## Metabolites in large-intestine contents of mice monocolonized with Eggerthella lenta DSM 15644 (HILIC negative mode) (rows 1–174 of 349)

Male C57BL/6J mice raised germ-free were colonized with Eggerthella lenta strain DSM 15644 for two weeks before their large-intestine contents were collected. E. lenta is a sugar-non-fermenting gut Actinobacterium that derives ATP from the breakdown of arginine to citrulline and ornithine.

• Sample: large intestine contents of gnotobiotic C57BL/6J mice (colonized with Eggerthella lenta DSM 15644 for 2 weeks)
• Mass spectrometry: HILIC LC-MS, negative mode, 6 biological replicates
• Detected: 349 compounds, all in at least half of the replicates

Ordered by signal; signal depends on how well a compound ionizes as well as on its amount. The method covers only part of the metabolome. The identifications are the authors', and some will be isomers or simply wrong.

• Galactitol
• Glutamic acid
• Daidzein 4'-sulfate
• Allantoin
• Threonine
• Glutamine
• Xanthine
• Uridine
• Isocitric acid lactone
• Sulfoacetic acid
• Asp-Glu
• Thymidine
• Raffinose
• Asparagine
• LPC 16:0
• Stachyose
• N-Acetylalanine
• Serine
• Arabitol
• Galactinol
• Glucuronic acid
• N-Acetylmethionine
• Hypoxanthine
• Inosine
• Arginine
• Uracil
• Citrulline
• Asp-Lys
• Aspartyl-Leucine
• S-Sulfocysteine
• Baicalin
• Asp-Phe
• LPC 18:2
• Asp-Ala
• Asp-Asp
• Cholesterol sulfate
• Urocanic acid
• 4-Hydroxybenzaldehyde
• Phosphoric acid
• Phenylalanine
• Val-Glu
• Histidine
• Creatinine
• Asp-Gln
• LPC 18:1
• Daidzein
• 2-Oxindole-3-acetic acid
• LPE 18:0
• LPC 18:0
• N-Acetylhistidine
• Deoxyuridine
• Aspartyl-threonine
• Melezitose
• Aspartic acid
• Asp-Ser
• LPE 18:1
• Cystine
• Asp-Asn
• Asp-Arg
• Asp-Tyr
• LPE 16:0
• Succinic acid
• Guanosine
• Pseudouridine
• Val-Leu
• LPE 18:2
• Taurine
• Leucine or Isoleucine
• Isomaltose
• Val-Asp
• Cytidine
• Glu-Lys
• 1-Methylguanosine
• 5-Hydroxy-3,4-dihydro-2(1H)-quinolinone
• trans-4-Hydroxyproline
• N-Acetylvaline
• N2,N2-Dimethylguanosine
• LPG 16:0
• 13-HODE
• N-Acetylserine
• 2'-O-Methyluridine
• Quinic acid
• Gly-Ile
• Alanine
• Mannose
• Azelaic acid
• 2-Hydroxyquinoline
• Asp-Trp
• Ala-Leu
• Ser-Val
• Pro-Hyp
• 2'-Deoxycytidine
• Pantothenic acid
• 2-Hydroxycinnamic acid
• Leu-Val
• N-Acetylglutamic acid
• Leu-Glu
• Leucine
• Gentianose
• Palatinose
• Citric acid
• 2'-O-Methylinosine
• Malic acid
• Asp-His
• N-Acetylaspartylglutamic acid
• N-Carboxyethyl-gamma-aminobutyric acid
• Threonic acid
• Asp-Gly-Asp
• Alanyl-Glutamic acid
• Thr-Val
• Thr-Thr
• Methionine sulfoxide
• Orotic acid
• 2-Hydroxypalmitic acid
• Leu-Ser
• Ala-Ala
• N6-Acetyllysine
• Ala-Thr
• Fucitol
• Valyl-Threonine
• Lysine
• Prolylglycine
• Melibiose
• Pro-Ala
• Valyl-Valine
• Homovanillic acid sulfate
• LPC 16:1
• 3-Methoxy-4-hydroxyphenylglycol sulfate
• Suberic acid
• LPC O-16:1
• Xanthosine
• 4,6-Dihydroxypyrimidine
• Glycyl-Valine
• Pro-Ser
• Leu-Asp
• Ribitol
• Glucaric acid
• Daidzin
• Tryptophan
• Methionine
• 4-Pyridoxic acid
• Glutamyl-Alanine
• gamma-Glutamylleucine
• Trp-Thr
• N-Acetylleucine
• Lactitol
• 1-Kestose
• Sucrose
• Alanyl-isoleucine
• Isoleucine
• Ser-Thr
• Manninotriose
• Val-Ser
• Trehalose
• Ile-Lys
• N-Acetylaspartic acid
• Phe-Gly
• Tyr-Leu
• Gly-Glu
• Glu-Leu
• 3-Hydroxybutyric acid
• Phthalic acid
• Glu-Ser
• gamma-Glutamylglutamic acid
• Glu-Thr
• Ala-Asp
• Gly-Gly
• C12-AS
• Wogonoside
• Verbascose
• Isovitexin
• Pro-Thr
• Leu-Gln
• Leu-Thr

Galactitol and glutamate dominate, with threonine, glutamine and purine derivatives such as allantoin and xanthine close behind. Citrulline, a product of arginine breakdown, ranks high. The soy oligosaccharides raffinose and stachyose remain prominent, consistent with a single non-saccharolytic colonizer that leaves dietary sugars largely unfermented.